Title: Cyclin-dependent kinase 17 (CDK17) in Homo sapiens [Q00537] (entries 1 to 154 of 308)

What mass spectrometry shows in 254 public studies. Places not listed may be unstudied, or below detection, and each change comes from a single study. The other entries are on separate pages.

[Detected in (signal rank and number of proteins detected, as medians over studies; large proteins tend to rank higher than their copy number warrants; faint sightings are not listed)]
- head and neck squamous cell carcinoma tumor	rank 420 of 9200 (1 study)
- outer annulus fibrosus	rank 290 of 1500 (1 study)
- nucleus pulposus	rank 280 of 830 (1 study)
- NP/inner annulus fibrosus	rank 340 of 990 (1 study)
- hepatic stellate cells	rank 960 of 6400 (1 study)
- inner annulus fibrosus	rank 370 of 970 (1 study)
- dermal microvascular endothelial cells	rank 1000 of 6500 (1 study)
- liver sinusoidal endothelial cells	rank 1200 of 6800 (1 study)
- soleus muscle	rank 1300 of 5800 (1 study)
- lentoid bodies	rank 1800 of 8700 (1 study)
- temporal lobe	rank 1300 of 3800 (1 study)
- parietal cortex	rank 1300 of 3700 (1 study)
- glioblastoma stem cells	rank 1200 of 3400 (1 study)
- pancreatic tumor stroma	rank 960 of 1900 (1 study)
- umbilical vein endothelial cells	rank 1700 of 5900 (3 studies, 740 to 2600)
- occipital cortex	rank 1600 of 3800 (1 study)
- BT40 cells	rank 1800 of 4600 (1 study)
- iPSC-derived endothelial cells	rank 2200 of 6700 (1 study)
- appendix	rank 1200 of 2000 (1 study)
- coronary artery endothelial cells	rank 1900 of 4700 (3 studies, 830 to 2700)
- blood outgrowth endothelial cells	rank 2500 of 8300 (1 study)
- prefrontal cortex	rank 2600 of 8500 (1 study)
- brain endothelial cells	rank 2600 of 8500 (1 study)
- cardiac endothelial cells	rank 2600 of 8400 (1 study)
- endothelial cells	rank 1900 of 4300 (1 study)
- vertebra bone marrow	rank 2100 of 5400 (1 study)
- HUVEC	rank 2300 of 6500 (5 studies, 1600 to 3000)
- RPE1 cells	rank 2000 of 5100 (2 studies, 2000 to 2100)
- aortic endothelial cells	rank 2300 of 6100 (2 studies, 2100 to 2500)
- endothelial colony forming cells	rank 2700 of 8300 (1 study)
- tonsil	rank 1400 of 2200 (1 study)
- pelvis bone marrow	rank 2300 of 5500 (1 study)
- hTERT RPE-1 cells	rank 2700 of 7800 (2 studies, 1900 to 3600)
- brain microvascular endothelial cells	rank 2200 of 4900 (5 studies, 1700 to 2500)
- renal proximal tubular epithelial cells (Homo sapiens with BK polyomavirus)	rank 2700 of 7500 (1 study)
- lung endothelial cells	rank 3000 of 8500 (1 study)
- SNU-423 cells	rank 2600 of 6600 (1 study)
- liver endothelial cells	rank 3000 of 8400 (1 study)
- frontal cortex	rank 2000 of 3700 (1 study)
- TIG-3 cells	rank 2700 of 6700 (1 study)
- DKFZ-BT40 cells	rank 2500 of 5600 (1 study)
- iPSC-derived macrophages	rank 2400 of 5300 (1 study)
- SaOS-2 cells	rank 2900 of 7000 (1 study)
- RKO cells	rank 2900 of 7100 (4 studies, 1600 to 3800)
- EBC-1 cells	rank 2900 of 7100 (1 study)
- DU145 cells	rank 2700 of 6000 (1 study)
- renal proximal tubular epithelial cells	rank 3000 of 7500 (1 study)
- bone marrow mesenchymal stem cells	rank 2900 of 7100 (1 study)
- kidney endothelial cells	rank 3200 of 8500 (1 study)
- urothelial cells (Homo sapiens with BK polyomavirus)	rank 3000 of 7500 (1 study)
- pelvis	rank 2600 of 5400 (1 study)
- internal thoracic artery endothelial cells	rank 2000 of 3000 (1 study)
- iPSC-derived astrocytes (Homo sapiens with JC polyomavirus)	rank 3100 of 7600 (1 study)
- urothelial cells	rank 3200 of 7500 (1 study)
- ARPE-19 cells	rank 3400 of 8300 (1 study)
- 1BR3-hTERT cells	rank 3200 of 7400 (1 study)
- NCI-H1568 cells	rank 3200 of 7200 (1 study)
- placenta barrier model	rank 3100 of 7000 (1 study)
- brain	rank 2700 of 5100 (2 studies, 2600 to 2800)
- fibroblasts	rank 3200 of 7000 (4 studies, 2300 to 4300)
- fibroblasts (Homo sapiens with Murine respirovirus)	rank 3200 of 7300 (1 study)
- cholangiocytes	rank 3300 of 7500 (1 study)
- K029A cells	rank 3200 of 6600 (1 study)
- jejunal enteroids	rank 3200 of 6700 (1 study)
- HUVEC-CS cells	rank 3000 of 5900 (1 study)
- Hep3B2.1-7 cells	rank 3200 of 6600 (1 study)
- iPSC-derived dopaminergic neurons	rank 3700 of 8800 (1 study)
- OCI-Ly1 cells	rank 3600 of 7900 (1 study)
- hippocampus	rank 2700 of 4100 (1 study)
- skull bone marrow	rank 2700 of 4300 (1 study)
- Caco-2 cells	rank 3500 of 7100 (2 studies, 2700 to 4300)
- U937 cells	rank 2800 of 4400 (1 study)
- NCI-H292 cells	rank 3200 of 6000 (1 study)
- OVCAR-8 cells	rank 3400 of 6600 (1 study)
- N/TERT-1 keratinocytes	rank 3500 of 6900 (1 study)
- EA.hy926 cells	rank 3800 of 7900 (2 studies, 3700 to 3800)
- glioma stem cells	rank 3500 of 6800 (2 studies, 890 to 6200)
- cultured breast cell line	rank 3600 of 6900 (1 study)
- iPSC-derived neuronal cells	rank 3800 of 7600 (1 study)
- mesenchymal stem cells	rank 3800 of 7500 (1 study)
- pancreatic cancer cells	rank 3500 of 6300 (1 study)
- dermal lymphatic endothelial cells	rank 3000 of 4600 (1 study)
- HT-1080 cells	rank 3200 of 5000 (5 studies, 2100 to 3400)
- 143B cells	rank 3000 of 4500 (1 study)
- bronchial epithelial cells (Homo sapiens with Severe acute respiratory syndrome-related coronavirus)	rank 3300 of 5400 (1 study)
- LM2 cells	rank 3900 of 7400 (1 study)
- HFFF-TERT fibroblasts (Homo sapiens with human cytomegalovirus)	rank 3500 of 5800 (1 study)
- bronchial epithelial cells	rank 3400 of 5500 (1 study)
- SUM159PT cells	rank 3800 of 6800 (2 studies, 3000 to 4700)
- foreskin fibroblasts	rank 4000 of 7200 (1 study)
- giant cell tumor of bone cells	rank 3900 of 7000 (1 study)
- HFFF-TERT fibroblasts (Homo sapiens with Vaccinia virus)	rank 4000 of 7200 (1 study)
- BT-549 cells	rank 4100 of 7500 (1 study)
- embryonic stem cells	rank 4500 of 9000 (3 studies, 3100 to 5300)
- pleura	rank 3500 of 5500 (1 study)
- lung	rank 3900 of 6600 (2 studies, 1400 to 6300)
- MM.1S cells	rank 4100 of 7600 (2 studies, 3300 to 5000)
- osteosarcoma cells	rank 4000 of 7100 (1 study)
- hepatocytes	rank 3400 of 5100 (1 study)
- bronchial epithelial cells (Homo sapiens with Severe acute respiratory syndrome coronavirus 2)	rank 3500 of 5400 (1 study)
- iPSC-derived cardiac cells	rank 4000 of 6800 (1 study)
- dermal fibroblasts	rank 4100 of 7200 (2 studies, 3600 to 4600)
- iPSC-derived retinal pigment epithelium	rank 4200 of 7600 (1 study)
- RC-K8 cells	rank 4300 of 7800 (1 study)
- SK-MEL-28 cells	rank 5100 of 11000 (1 study)
- dentate gyrus	rank 3400 of 4900 (1 study)
- Jurkat cells	rank 4200 of 7500 (3 studies, 3100 to 4500)
- HMy2.C1R cells	rank 4300 of 7700 (1 study)
- ovarian clear cell carcinoma cells	rank 3800 of 6100 (1 study)
- Caco-2 cells (Homo sapiens with Severe acute respiratory syndrome coronavirus 2)	rank 4200 of 7400 (1 study)
- HFFF-TERT fibroblasts	rank 4100 of 7000 (1 study)
- MDA-MB-231 cells	rank 4500 of 8500 (6 studies, 2200 to 5500)
- cancer-associated fibroblasts	rank 4000 of 6700 (2 studies, 3400 to 4600)
- LX-2 cells	rank 4300 of 7300 (2 studies, 3800 to 4800)
- KM12L4a cells	rank 3800 of 5600 (1 study)
- kidney tubular epithelial cells	rank 4900 of 9200 (1 study)
- MRC-5 cells (Homo sapiens with Simian adenovirus Y25 with Severe acute respiratory syndrome coronavirus 2)	rank 3900 of 5900 (1 study)
- peripheral blood mononuclear cells	rank 4100 of 6300 (1 study)
- iPSC-derived neural cells	rank 4700 of 8300 (1 study)
- MRC-5 cells	rank 4000 of 5900 (1 study)
- K562 cells	rank 4400 of 7100 (2 studies, 3900 to 4800)
- cancer cell lines	rank 4400 of 7300 (1 study)
- iPS cells	rank 4400 of 7100 (2 studies, 2700 to 6100)
- astrocytes	rank 3900 of 5600 (1 study)
- osteoblasts	rank 4400 of 7100 (1 study)
- differentiated neural progenitor cells	rank 4000 of 5900 (1 study)
- MCF7 cells	rank 4600 of 7800 (5 studies, 3600 to 4900)
- HAP1 cells	rank 4500 of 7200 (3 studies, 3300 to 5000)
- WM239A cells	rank 4400 of 7200 (1 study)
- HEK293 cells	rank 4600 of 7700 (6 studies, 620 to 5100)
- iPSC-derived neurons	rank 4800 of 8200 (2 studies, 4000 to 5600)
- AsPC-1 cells	rank 4300 of 6700 (1 study)
- induced pluripotent stem cells	rank 4700 of 7900 (8 studies, middle half 4400 to 5200)
- GAMG cells	rank 4600 of 7400 (1 study)
- proximal tubular epithelial cells	rank 4300 of 6400 (1 study)
- NCI-H929 cells	rank 5000 of 8500 (1 study)
- iPSC-derived astrocytes	rank 4500 of 6900 (3 studies, 2700 to 4500)
- cerebral organoids	rank 4800 of 7800 (1 study)
- MEL202 R625G-DEG cells	rank 4900 of 7900 (1 study)
- HepG2 cells	rank 4700 of 7500 (2 studies, 4200 to 5200)
- LNCaP cells	rank 4300 of 6300 (1 study)
- hESC-derived organoids	rank 4600 of 7200 (1 study)
- KCNR cells	rank 5100 of 8700 (1 study)
- KM12SM cells	rank 4500 of 6700 (1 study)
- SW480 cells	rank 5000 of 8200 (4 studies, 4300 to 5500)
- microglia	rank 4800 of 7200 (1 study)
- Ramos cells	rank 4600 of 6600 (1 study)
- Huh7 cells	rank 5600 of 9800 (3 studies, 4600 to 6800)
- mesangial cells	rank 4700 of 6800 (1 study)
- lymphoma cell lines	rank 5400 of 9100 (1 study)
- MCF10A cells	rank 5200 of 8400 (2 studies, 4600 to 5800)
- CD4+ T cells	rank 5000 of 7700 (1 study)
- iPSC-derived cardiomyocytes	rank 6000 of 11000 (1 study)
- PSN1 cells	rank 5500 of 8900 (1 study)